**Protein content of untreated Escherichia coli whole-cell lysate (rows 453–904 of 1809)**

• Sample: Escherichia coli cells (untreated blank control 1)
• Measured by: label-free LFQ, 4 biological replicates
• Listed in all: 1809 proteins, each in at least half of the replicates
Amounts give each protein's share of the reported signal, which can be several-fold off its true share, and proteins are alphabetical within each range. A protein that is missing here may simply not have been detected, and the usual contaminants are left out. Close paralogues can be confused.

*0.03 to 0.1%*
elbB (Glyoxalase ElbB) [P0ABU5]; ffh (Signal recognition particle protein) [P0AGD7]; fklB (FKBP-type 22 kDa peptidyl-prolyl cis-trans isomerase) [P0A9L3]; ftsY (Signal recognition particle receptor FtsY) [P10121]; gadB (Glutamate decarboxylase beta) [P69910]; glgP (Glycogen phosphorylase) [P0AC86]; guaC (GMP reductase) [P60560]; hemX (Protein HemX) [P09127]; hinT (Purine nucleoside phosphoramidase) [P0ACE7]; lptD (LPS-assembly protein LptD) [P31554]; lrp (Leucine-responsive regulatory protein) [P0ACJ0]; lysA (Diaminopimelate decarboxylase) [P00861].
manA (Mannose-6-phosphate isomerase) [P00946]; mdoG (Glucans biosynthesis protein G) [P33136]; mfd (Transcription-repair-coupling factor) [P30958]; mrp (Iron-sulfur cluster carrier protein) [P0AF08]; narL (Nitrate/nitrite response regulator protein NarL) [P0AF28]; pdxJ (Pyridoxine 5'-phosphate synthase) [P0A794]; ppnN (Pyrimidine/purine nucleotide 5'-monophosphate nucleosidase) [P0ADR8]; proA (Gamma-glutamyl phosphate reductase) [P07004]; pyrH (Uridylate kinase) [P0A7E9]; rapA (RNA polymerase-associated protein RapA) [P60240]; rodZ (Cytoskeleton protein RodZ) [P27434]; seqA (Negative modulator of initiation of replication) [P0AFY8].
ydcH (Uncharacterized protein YdcH) [P0ACW6]; yggX (Probable Fe(2+)-trafficking protein) [P0A8P3]; yhgF (Protein YhgF) [P46837]; yibT (Uncharacterized protein YibT) [Q2M7R5]; ynjE (Thiosulfate sulfurtransferase YnjE) [P78067].

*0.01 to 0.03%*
acs (Acetyl-coenzyme A synthetase) [P27550]; add (Adenosine deaminase) [P22333]; alaA (Glutamate-pyruvate aminotransferase AlaA) [P0A959]; anmK (Anhydro-N-acetylmuramic acid kinase) [P77570]; ansB (L-asparaginase 2) [P00805]; aphA (Class B acid phosphatase) [P0AE22]; apt (Adenine phosphoribosyltransferase) [P69503]; arcB (Aerobic respiration control sensor protein ArcB) [P0AEC3]; argE (Acetylornithine deacetylase) [P23908]; argT (Lysine/arginine/ornithine-binding periplasmic protein) [P09551]; arnA (Bifunctional polymyxin resistance protein ArnA) [P77398]; aroA (3-phosphoshikimate 1-carboxyvinyltransferase) [P0A6D3]; aroB (3-dehydroquinate synthase) [P07639]; aroD (3-dehydroquinate dehydratase) [P05194]; aroG (Phospho-2-dehydro-3-deoxyheptonate aldolase, Phe-sensitive) [P0AB91]; aroK (Shikimate kinase 1) [P0A6D7]; astC (Succinylornithine transaminase) [P77581]; atpC (ATP synthase epsilon chain) [P0A6E6]; bamB (Outer membrane protein assembly factor BamB) [P77774]; bamD (Outer membrane protein assembly factor BamD) [P0AC02]; bamE (Outer membrane protein assembly factor BamE) [P0A937]; bepA (Beta-barrel assembly-enhancing protease) [P66948]; bglX (Periplasmic beta-glucosidase) [P33363]; bolA (DNA-binding transcriptional regulator BolA) [P0ABE2]; btuB (Vitamin B12 transporter BtuB) [P06129]; carB (Carbamoyl phosphate synthase large chain) [P00968]; chrR (Quinone reductase) [P0AGE6].
clpA (ATP-dependent Clp protease ATP-binding subunit ClpA) [P0ABH9]; clpX (ATP-dependent Clp protease ATP-binding subunit ClpX) [P0A6H1]; cmk (Cytidylate kinase) [P0A6I0]; coaBC (Coenzyme A biosynthesis bifunctional protein CoaBC) [P0ABQ0]; cobB (NAD-dependent protein deacylase) [P75960]; codA (Cytosine deaminase) [P25524]; copA (Copper-exporting P-type ATPase) [Q59385]; cpdB (2',3'-cyclic-nucleotide 2'-phosphodiesterase/3'-nucleotidase) [P08331]; cpoB (Cell division coordinator CpoB) [P45955]; cpxR (Transcriptional regulatory protein CpxR) [P0AE88]; cra (Catabolite repressor/activator) [P0ACP1]; cspA (Cold shock protein CspA) [P0A9X9]; csrA (Carbon storage regulator) [P69913]; cyaY (Iron-sulfur cluster assembly protein CyaY) [P27838]; cysE (Serine acetyltransferase) [P0A9D4]; cysG (Siroheme synthase) [P0AEA8]; cysM (Cysteine synthase B) [P16703]; cysQ (3'(2'),5'-bisphosphate nucleotidase CysQ) [P22255]; dadA (D-amino acid dehydrogenase) [P0A6J5]; darP (Dual-action ribosomal maturation protein DarP) [P0A8X0]; dcuA (C4-dicarboxylate transporter DcuA) [P0ABN5]; ddlA (D-alanine--D-alanine ligase A) [P0A6J8]; ddlB (D-alanine--D-alanine ligase B) [P07862]; def (Peptide deformylase) [P0A6K3]; dhaK (PEP-dependent dihydroxyacetone kinase, dihydroxyacetone-binding subunit DhaK) [P76015]; dhaL (PEP-dependent dihydroxyacetone kinase, ADP-binding subunit DhaL) [P76014]; dnaN (Beta sliding clamp) [P0A988].
dolP (Outer membrane lipoprotein DolP) [P64596]; dppA (Dipeptide-binding protein) [P23847]; dsbA (Thiol:disulfide interchange protein DsbA) [P0AEG4]; dsbC (Thiol:disulfide interchange protein DsbC) [P0AEG6]; eco (Ecotin) [P23827]; elaB (Protein ElaB) [P0AEH5]; engB (Probable GTP-binding protein EngB) [P0A6P7]; fabZ (3-hydroxyacyl-[acyl-carrier-protein] dehydratase FabZ) [P0A6Q6]; fbaB (Fructose-bisphosphate aldolase class 1) [P0A991]; fdhE (Protein FdhE) [P13024]; fdoH (Formate dehydrogenase-O iron-sulfur subunit) [P0AAJ5]; fdx (2Fe-2S ferredoxin) [P0A9R4]; fmt (Methionyl-tRNA formyltransferase) [P23882]; folC (Dihydrofolate synthase/folylpolyglutamate synthase) [P08192]; folD (Bifunctional protein FolD) [P24186]; folP (Dihydropteroate synthase) [P0AC13]; fpr (Flavodoxin/ferredoxin--NADP reductase) [P28861]; frdC (Fumarate reductase subunit C) [P0A8Q0]; fre (NAD(P)H-flavin reductase) [P0AEN1]; frmA (S-(hydroxymethyl)glutathione dehydrogenase) [P25437]; frsA (Esterase FrsA) [P04335]; fruA (PTS system fructose-specific EIIB'BC component) [P20966]; fruB (Multiphosphoryl transfer protein) [P69811]; fruK (1-phosphofructokinase) [P0AEW9]; ftsA (Cell division protein FtsA) [P0ABH0]; ftsX (Cell division protein FtsX) [P0AC30]; fucO (Lactaldehyde reductase) [P0A9S1].
fumC (Fumarate hydratase class II) [P05042]; gabD (Succinate-semialdehyde dehydrogenase [NADP(+)] GabD) [P25526]; gabT (4-aminobutyrate aminotransferase GabT) [P22256]; galE (UDP-glucose 4-epimerase) [P09147]; galK (Galactokinase) [P0A6T3]; galM (Aldose 1-epimerase) [P0A9C3]; garR (2-hydroxy-3-oxopropionate reductase) [P0ABQ2]; ghrB (Glyoxylate/hydroxypyruvate reductase B) [P37666]; glgA (Glycogen synthase) [P0A6U8]; glgB (1,4-alpha-glucan branching enzyme GlgB) [P07762]; glgC (Glucose-1-phosphate adenylyltransferase) [P0A6V1]; glk (Glucokinase) [P0A6V8]; glnQ (Glutamine transport ATP-binding protein GlnQ) [P10346]; glpB (Anaerobic glycerol-3-phosphate dehydrogenase subunit B) [P13033]; gltD (Glutamate synthase [NADPH] small chain) [P09832]; gltI (Glutamate/aspartate import solute-binding protein) [P37902]; gmk (Guanylate kinase) [P60546]; gnsA (Protein GnsA) [P0AC92]; gntR (HTH-type transcriptional regulator GntR) [P0ACP5]; gpsA (Glycerol-3-phosphate dehydrogenase [NAD(P)+]) [P0A6S7]; grxB (Glutaredoxin 2) [P0AC59]; gshA (Glutamate--cysteine ligase) [P0A6W9]; gstA (Glutathione S-transferase GstA) [P0A9D2]; gstB (Glutathione S-transferase GstB) [P0ACA7]; hcxB (Hydroxycarboxylate dehydrogenase B) [P30178]; helD (DNA helicase IV) [P15038]; hemC (Porphobilinogen deaminase) [P06983].
hemE (Uroporphyrinogen decarboxylase) [P29680]; hemN (Oxygen-independent coproporphyrinogen III oxidase) [P32131]; hflX (GTPase HflX) [P25519]; hisB (Histidine biosynthesis bifunctional protein HisB) [P06987]; hisC (Histidinol-phosphate aminotransferase) [P06986]; hisF (Imidazole glycerol phosphate synthase subunit HisF) [P60664]; hisJ (Histidine-binding periplasmic protein) [P0AEU0]; hpf (Ribosome hibernation promoting factor) [P0AFX0]; hscA (Chaperone protein HscA) [P0A6Z1]; hslO (33 kDa chaperonin) [P0A6Y5]; hslV (ATP-dependent protease subunit HslV) [P0A7B8]; hxpB (Hexitol phosphatase B) [P77247]; iaaA (Isoaspartyl peptidase) [P37595]; iadA (Isoaspartyl dipeptidase) [P39377]; ilvD (Dihydroxy-acid dehydratase) [P05791]; ilvE (Branched-chain-amino-acid aminotransferase) [P0AB80]; iscU (Iron-sulfur cluster assembly scaffold protein IscU) [P0ACD4]; ispF (2-C-methyl-D-erythritol 2,4-cyclodiphosphate synthase) [P62617]; ispG (4-hydroxy-3-methylbut-2-en-1-yl diphosphate synthase (flavodoxin)) [P62620]; katE (Catalase HPII) [P21179]; kdgR (HTH-type transcriptional regulator KdgR) [P76268]; kdsB (3-deoxy-manno-octulosonate cytidylyltransferase) [P04951]; kdsC (3-deoxy-D-manno-octulosonate 8-phosphate phosphatase KdsC) [P0ABZ4]; kdsD (Arabinose 5-phosphate isomerase KdsD) [P45395]; lamB (Maltoporin) [P02943]; ligA (DNA ligase) [P15042]; lipA (Lipoyl synthase) [P60716].
loiP (Metalloprotease LoiP) [P25894]; lolA (Outer-membrane lipoprotein carrier protein) [P61316]; lpoA (Penicillin-binding protein activator LpoA) [P45464]; lpoB (Penicillin-binding protein activator LpoB) [P0AB38]; lptB (Lipopolysaccharide export system ATP-binding protein LptB) [P0A9V1]; ltaE (Low specificity L-threonine aldolase) [P75823]; malK (Maltose/maltodextrin import ATP-binding protein MalK) [P68187]; malM (Maltose operon periplasmic protein) [P03841]; manY (PTS system mannose-specific EIIC component) [P69801]; mdaB (NADPH:quinone oxidoreductase MdaB) [P0AEY5]; mdtE (Multidrug resistance protein MdtE) [P37636]; metC (Cystathionine beta-lyase MetC) [P06721]; metH (Methionine synthase) [P13009]; metL (Bifunctional aspartokinase/homoserine dehydrogenase 2) [P00562]; mgtA (Magnesium-transporting ATPase, P-type 1) [P0ABB8]; minE (Cell division topological specificity factor) [P0A734]; mlaC (Intermembrane phospholipid transport system binding protein MlaC) [P0ADV7]; mlaD (Intermembrane phospholipid transport system binding protein MlaD) [P64604]; mnmA (tRNA-specific 2-thiouridylase MnmA) [P25745]; mnmE (tRNA modification GTPase MnmE) [P25522]; mnmG (tRNA uridine 5-carboxymethylaminomethyl modification enzyme MnmG) [P0A6U3]; modA (Molybdate-binding protein ModA) [P37329]; moeA (Molybdopterin molybdenumtransferase) [P12281]; mpl (UDP-N-acetylmuramate--L-alanyl-gamma-D-glutamyl-meso-2,6-diaminoheptandioate ligase) [P37773]; mrcB (Penicillin-binding protein 1B) [P02919]; msbA (ATP-dependent lipid A-core flippase) [P60752]; msrB (Peptide methionine sulfoxide reductase MsrB) [P0A746].
msrC (Free methionine-R-sulfoxide reductase) [P76270]; murB (UDP-N-acetylenolpyruvoylglucosamine reductase) [P08373]; murC (UDP-N-acetylmuramate--L-alanine ligase) [P17952]; murD (UDP-N-acetylmuramoylalanine--D-glutamate ligase) [P14900]; murF (UDP-N-acetylmuramoyl-tripeptide--D-alanyl-D-alanine ligase) [P11880]; murG (UDP-N-acetylglucosamine--N-acetylmuramyl-(pentapeptide) pyrophosphoryl-undecaprenol N-acetylglucosamine transferase) [P17443]; nagA (N-acetylglucosamine-6-phosphate deacetylase) [P0AF18]; nagB (Glucosamine-6-phosphate deaminase) [P0A759]; nagE (PTS system N-acetylglucosamine-specific EIICBA component) [P09323]; nanA (N-acetylneuraminate lyase) [P0A6L4]; nikA (Nickel-binding periplasmic protein) [P33590]; nlpD (Murein hydrolase activator NlpD) [P0ADA3]; nuoA (NADH-quinone oxidoreductase subunit A) [P0AFC3]; nuoH (NADH-quinone oxidoreductase subunit H) [P0AFD4]; nuoI (NADH-quinone oxidoreductase subunit I) [P0AFD6]; nuoL (NADH-quinone oxidoreductase subunit L) [P33607]; nusB (Transcription antitermination protein NusB) [P0A780]; orn (Oligoribonuclease) [P0A784]; osmB (Osmotically-inducible lipoprotein B) [P0ADA7]; osmE (Osmotically-inducible putative lipoprotein OsmE) [P0ADB1]; oxyR (DNA-binding transcriptional dual regulator OxyR) [P0ACQ4]; pabB (Aminodeoxychorismate synthase component 1) [P05041]; panB (3-methyl-2-oxobutanoate hydroxymethyltransferase) [P31057]; parC (DNA topoisomerase 4 subunit A) [P0AFI2]; pdxI (Pyridoxine 4-dehydrogenase) [P25906]; pepE (Peptidase E) [P0A7C6]; pflA (Pyruvate formate-lyase 1-activating enzyme) [P0A9N4].
phoP (Transcriptional regulatory protein PhoP) [P23836]; pitA (Low-affinity inorganic phosphate transporter PitA) [P0AFJ7]; plsB (Glycerol-3-phosphate acyltransferase) [P0A7A7]; pntA (NAD(P) transhydrogenase subunit alpha) [P07001]; pntB (NAD(P) transhydrogenase subunit beta) [P0AB67]; potD (Spermidine/putrescine-binding periplasmic protein) [P0AFK9]; ppiA (Peptidyl-prolyl cis-trans isomerase A) [P0AFL3]; ppiC (Peptidyl-prolyl cis-trans isomerase C) [P0A9L5]; ppk (Polyphosphate kinase) [P0A7B1]; ppx (Exopolyphosphatase) [P0AFL6]; prfC (Peptide chain release factor RF3) [P0A7I4]; prmB (Ribosomal protein uL3 glutamine methyltransferase) [P39199]; proB (Glutamate 5-kinase) [P0A7B5]; proC (Pyrroline-5-carboxylate reductase) [P0A9L8]; psd (Phosphatidylserine decarboxylase proenzyme) [P0A8K1]; pspA (Phage shock protein A) [P0AFM6]; pspE (Thiosulfate sulfurtransferase PspE) [P23857]; pssA (CDP-diacylglycerol--serine O-phosphatidyltransferase PssA) [P23830]; pstS (Phosphate-binding protein PstS) [P0AG82]; purH (Bifunctional purine biosynthesis protein PurH) [P15639]; purL (Phosphoribosylformylglycinamidine synthase) [P15254]; purR (HTH-type transcriptional repressor PurR) [P0ACP7]; purU (Formyltetrahydrofolate deformylase) [P37051]; putA (Bifunctional protein PutA) [P09546]; pyrB (Aspartate carbamoyltransferase catalytic subunit) [P0A786]; pyrC (Dihydroorotase) [P05020]; pyrD (Dihydroorotate dehydrogenase (quinone)) [P0A7E1].
pyrE (Orotate phosphoribosyltransferase) [P0A7E3]; pyrI (Aspartate carbamoyltransferase regulatory chain) [P0A7F3]; qorA (Quinone oxidoreductase 1) [P28304]; queF (NADPH-dependent 7-cyano-7-deazaguanine reductase) [Q46920]; rapZ (RNase adapter protein RapZ) [P0A894]; rbfA (30S ribosome-binding factor) [P0A7G2]; rcsB (Transcriptional regulatory protein RcsB) [P0DMC7]; rcsF (Outer membrane lipoprotein RcsF) [P69411]; rdgC (Recombination-associated protein RdgC) [P36767]; relA (GTP pyrophosphokinase) [P0AG20]; rfbB (dTDP-glucose 4,6-dehydratase 1) [P37759]; rhlB (ATP-dependent RNA helicase RhlB) [P0A8J8]; ribA (GTP cyclohydrolase-2) [P0A7I7]; ribC (Riboflavin synthase) [P0AFU8]; ribD (Riboflavin biosynthesis protein RibD) [P25539]; rimO (Ribosomal protein uS12 methylthiotransferase RimO) [P0AEI4]; rlmB (23S rRNA (guanosine-2'-O-)-methyltransferase RlmB) [P63177]; rlmI (Ribosomal RNA large subunit methyltransferase I) [P75876]; rlmJ (Ribosomal RNA large subunit methyltransferase J) [P37634]; rlmL (Ribosomal RNA large subunit methyltransferase K/L) [P75864]; rlpA (Endolytic peptidoglycan transglycosylase RlpA) [P10100]; rnc (Ribonuclease 3) [P0A7Y0]; rng (Ribonuclease G) [P0A9J0]; rnr (Ribonuclease R) [P21499]; rph (Truncated inactive ribonuclease PH) [P0CG19]; rraA (Regulator of ribonuclease activity A) [P0A8R0]; rraB (Regulator of ribonuclease activity B) [P0AF90].
rsmC (Ribosomal RNA small subunit methyltransferase C) [P39406]; rsmG (Ribosomal RNA small subunit methyltransferase G) [P0A6U5]; rsmH (Ribosomal RNA small subunit methyltransferase H) [P60390]; rsmI (Ribosomal RNA small subunit methyltransferase I) [P67087]; rstA (Transcriptional regulatory protein RstA) [P52108]; sad (Succinate semialdehyde dehydrogenase [NAD(P)+] Sad) [P76149]; sdaA (L-serine dehydratase 1) [P16095]; sdhC (Succinate dehydrogenase cytochrome b556 subunit) [P69054]; secF (Protein translocase subunit SecF) [P0AG93]; secG (Protein-export membrane protein SecG) [P0AG99]; selA (L-seryl-tRNA(Sec) selenium transferase) [P0A821]; sodA (Superoxide dismutase [Mn]) [P00448]; sohB (Probable protease SohB) [P0AG14]; solA (N-methyl-L-tryptophan oxidase) [P40874]; spoT (Bifunctional (p)ppGpp synthase/hydrolase SpoT) [P0AG24]; srmB (ATP-dependent RNA helicase SrmB) [P21507]; ssb (Single-stranded DNA-binding protein) [P0AGE0]; sseA (3-mercaptopyruvate sulfurtransferase) [P31142]; stpA (DNA-binding protein StpA) [P0ACG1]; tamB (Translocation and assembly module subunit TamB) [P39321]; tas (Protein tas) [P0A9T4]; tcyP (L-cystine transporter TcyP) [P77529]; tdcF (Putative reactive intermediate deaminase TdcF) [P0AGL2]; tesB (Acyl-CoA thioesterase 2) [P0AGG2]; tgt (Queuine tRNA-ribosyltransferase) [P0A847]; thiI (tRNA sulfurtransferase) [P77718]; thrA (Bifunctional aspartokinase/homoserine dehydrogenase 1) [P00561].
thrC (Threonine synthase) [P00934]; thyA (Thymidylate synthase) [P0A884]; tldD (Metalloprotease TldD) [P0AGG8]; tmaR (Pole-localizer protein TmaR) [P0A8M6]; tolQ (Tol-Pal system protein TolQ) [P0ABU9]; trhP (tRNA hydroxylation protein P) [P76403]; trmJ (tRNA (cytidine/uridine-2'-O-)-methyltransferase TrmJ) [P0AE01]; truD (tRNA pseudouridine synthase D) [Q57261]; tyrB (Aromatic-amino-acid aminotransferase) [P04693]; tyrR (HTH-type transcriptional regulatory protein TyrR) [P07604]; ubiD (3-octaprenyl-4-hydroxybenzoate carboxy-lyase) [P0AAB4]; ubiE (Ubiquinone/menaquinone biosynthesis C-methyltransferase UbiE) [P0A887]; udk (Uridine kinase) [P0A8F4]; ugpB (sn-glycerol-3-phosphate-binding periplasmic protein UgpB) [P0AG80]; usg (USG-1 protein) [P08390]; ushA (Protein UshA) [P07024]; uup (ATP-binding protein Uup) [P43672]; uvrB (UvrABC system protein B) [P0A8F8]; uxaC (Uronate isomerase) [P0A8G3]; uxuA (Mannonate dehydratase) [P24215]; wecB (UDP-N-acetylglucosamine 2-epimerase) [P27828]; wecC (UDP-N-acetyl-D-mannosamine dehydrogenase) [P27829]; wecE (dTDP-4-amino-4,6-dideoxygalactose transaminase) [P27833]; xthA (Exodeoxyribonuclease III) [P09030]; yaaA (DNA-binding and peroxide stress resistance protein YaaA) [P0A8I3]; yagU (Inner membrane protein YagU) [P0AAA1]; yahK (Aldehyde reductase YahK) [P75691].
yahO (Uncharacterized protein YahO) [P75694]; yajG (Uncharacterized lipoprotein YajG) [P0ADA5]; yajO (1-deoxyxylulose-5-phosphate synthase YajO) [P77735]; yajQ (Nucleotide-binding protein YajQ) [P0A8E7]; ybaB (Nucleoid-associated protein YbaB) [P0A8B5]; ybaY (Uncharacterized lipoprotein YbaY) [P77717]; ybcJ (Putative RNA-binding protein YbcJ) [P0AAS7]; ybeL (Uncharacterized protein YbeL) [P0AAT9]; ybeZ (PhoH-like protein) [P0A9K3]; ybhC (Putative acyl-CoA thioester hydrolase YbhC) [P46130]; ybiS (Probable L,D-transpeptidase YbiS) [P0AAX8]; ybiT (Probable ATP-binding protein YbiT) [P0A9U3]; ybjP (Uncharacterized lipoprotein YbjP) [P75818]; ycaO (Ribosomal protein S12 methylthiotransferase accessory factor YcaO) [P75838]; yccJ (Uncharacterized protein YccJ) [P0AB14]; yccU (Uncharacterized protein YccU) [P75874]; yceF (7-methyl-GTP pyrophosphatase) [P0A729]; yceH (UPF0502 protein YceH) [P29217]; ychN (Protein YchN) [P0AB52]; yciI (Protein YciI) [P0AB55]; yciK (Uncharacterized oxidoreductase YciK) [P31808]; yciN (Protein YciN) [P0AB61]; yciO (Uncharacterized protein YciO) [P0AFR4]; ydbK (Probable pyruvate-flavodoxin oxidoreductase) [P52647]; ydgJ (Uncharacterized oxidoreductase YdgJ) [P77376]; ydhF (Oxidoreductase YdhF) [P76187]; ydjA (Putative NAD(P)H nitroreductase YdjA) [P0ACY1].
yebC (Probable transcriptional regulatory protein YebC) [P0A8A0]; yecD (Isochorismatase family protein YecD) [P0ADI7]; yeeN (Probable transcriptional regulatory protein YeeN) [P0A8A2]; yeeZ (Protein YeeZ) [P0AD12]; yeiP (Elongation factor P-like protein) [P0A6N8]; yejK (Nucleoid-associated protein YejK) [P33920]; yfcE (Phosphodiesterase YfcE) [P67095]; yfeX (Dye-decolorizing peroxidase YfeX) [P76536]; yfgM (Ancillary SecYEG translocon subunit) [P76576]; yfhM (Alpha-2-macroglobulin) [P76578]; ygfB (UPF0149 protein YgfB) [P0A8C4]; yggE (Uncharacterized protein YggE) [P0ADS6]; yggL (Uncharacterized protein YggL) [P38521]; yghU (Disulfide-bond oxidoreductase YghU) [Q46845]; ygiF (Inorganic triphosphatase) [P30871]; ygiN (Probable quinol monooxygenase YgiN) [P0ADU2]; yhbS (Uncharacterized N-acetyltransferase YhbS) [P63417]; yhbY (RNA-binding protein YhbY) [P0AGK4]; yhfA (Protein YhfA) [P0ADX1]; yhjJ (Protein YhjJ) [P37648]; yiaD (Probable lipoprotein YiaD) [P37665]; yidA (Sugar phosphatase YidA) [P0A8Y5]; yihD (Protein YihD) [P0ADP9]; yiiS (UPF0381 protein YiiS) [P32162]; yjbR (Uncharacterized protein YjbR) [P0AF50]; yjeI (Uncharacterized protein YjeI) [P0AF70]; yjgR (Uncharacterized protein YjgR) [P39342].
ynhG (Probable L,D-transpeptidase YnhG) [P76193]; yniA (Probable ketoamine kinase YniA) [P77739]; yoaB (RutC family protein YoaB) [P0AEB7]; ypfJ (Uncharacterized protein YpfJ) [P64429]; zipA (Cell division protein ZipA) [P77173].

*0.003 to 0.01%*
aldA (Lactaldehyde dehydrogenase) [P25553]; amn (AMP nucleosidase) [P0AE12]; aroH (Phospho-2-dehydro-3-deoxyheptonate aldolase, Trp-sensitive) [P00887]; btsT (Pyruvate/proton symporter BtsT) [P39396]; btuE (Thioredoxin/glutathione peroxidase BtuE) [P06610]; dapE (Succinyl-diaminopimelate desuccinylase) [P0AED7]; dxr (1-deoxy-D-xylulose 5-phosphate reductoisomerase) [P45568]; dxs (1-deoxy-D-xylulose-5-phosphate synthase) [P77488].
emrA (Multidrug export protein EmrA) [P27303]; ftsE (Cell division ATP-binding protein FtsE) [P0A9R7]; ftsI (Peptidoglycan D,D-transpeptidase FtsI) [P0AD68]; ghrA (Glyoxylate/hydroxypyruvate reductase A) [P75913]; glnD (Bifunctional uridylyltransferase/uridylyl-removing enzyme) [P27249]; gloC (Hydroxyacylglutathione hydrolase GloC) [P75849]; glpX (Fructose-1,6-bisphosphatase 1 class 2) [P0A9C9]; gutQ (Arabinose 5-phosphate isomerase GutQ) [P17115].
hisA (1-(5-phosphoribosyl)-5-[(5-phosphoribosylamino)methylideneamino] imidazole-4-carboxamide isomerase) [P10371]; hisG (ATP phosphoribosyltransferase) [P60757]; hrpA (ATP-dependent RNA helicase HrpA) [P43329]; ispB (Octaprenyl diphosphate synthase) [P0AD57]; ivy (Inhibitor of vertebrate lysozyme) [P0AD59]; lepB (Signal peptidase I) [P00803]; lpxD (UDP-3-O-(3-hydroxymyristoyl)glucosamine N-acyltransferase) [P21645]; malQ (4-alpha-glucanotransferase) [P15977].
mdoB (Phosphoglycerol transferase I) [P39401]; metJ (Met repressor) [P0A8U6]; mprA (Transcriptional repressor MprA) [P0ACR9]; msrA (Peptide methionine sulfoxide reductase MsrA) [P0A744]; murI (Glutamate racemase) [P22634]; mutS (DNA mismatch repair protein MutS) [P23909]; nadC (Nicotinate-nucleotide pyrophosphorylase [carboxylating]) [P30011]; nagZ (Beta-hexosaminidase) [P75949].
pcnB (Poly(A) polymerase I) [P0ABF1]; phoU (Phosphate-specific transport system accessory protein PhoU) [P0A9K7]; pqiC (Intermembrane transport lipoprotein PqiC) [P0AB10]; pyrF (Orotidine 5'-phosphate decarboxylase) [P08244]; queC (7-cyano-7-deazaguanine synthase) [P77756]; rimM (Ribosome maturation factor RimM) [P0A7X6]; rluB (Ribosomal large subunit pseudouridine synthase B) [P37765]; roxA (Ribosomal protein uL16 3-hydroxylase) [P27431].
rsmB (Ribosomal RNA small subunit methyltransferase B) [P36929]; sdhD (Succinate dehydrogenase hydrophobic membrane anchor subunit) [P0AC44]; secE (Protein translocase subunit SecE) [P0AG96]; slt (Soluble lytic murein transglycosylase) [P0AGC3]; sppA (Protease 4) [P08395]; tdcE (PFL-like enzyme TdcE) [P42632]; trmB (tRNA (guanine-N(7)-)-methyltransferase) [P0A8I5]; trpA (Tryptophan synthase alpha chain) [P0A877].
trpB (Tryptophan synthase beta chain) [P0A879]; tsaB (tRNA threonylcarbamoyladenosine biosynthesis protein TsaB) [P76256]; ubiK (Ubiquinone biosynthesis accessory factor UbiK) [Q46868]; waaF (Lipopolysaccharide heptosyltransferase 2) [P37692]; wzzE (ECA polysaccharide chain length modulation protein) [P0AG00]; yadG (Uncharacterized ABC transporter ATP-binding protein YadG) [P36879]; ybhB (UPF0098 protein YbhB) [P12994]; ycbB (Probable L,D-transpeptidase YcbB) [P22525].
ycbX (Uncharacterized protein YcbX) [P75863]; ycdY (Chaperone protein YcdY) [P75915]; yceD (Large ribosomal RNA subunit accumulation protein YceD) [P0AB28]; yecA (Uncharacterized protein YecA) [P0AD05]; yfaY (NMN amidohydrolase-like protein YfaY) [P77808]; ygdI (Uncharacterized lipoprotein YgdI) [P65292]; ygiC (Putative acid--amine ligase YgiC) [P0ADT5]; yqcA (Flavodoxin YqcA) [P65367].
yqfB (N(4)-acetylcytidine amidohydrolase) [P67603]; yqjG (Glutathionyl-hydroquinone reductase YqjG) [P42620]; zapD (Cell division protein ZapD) [P36680].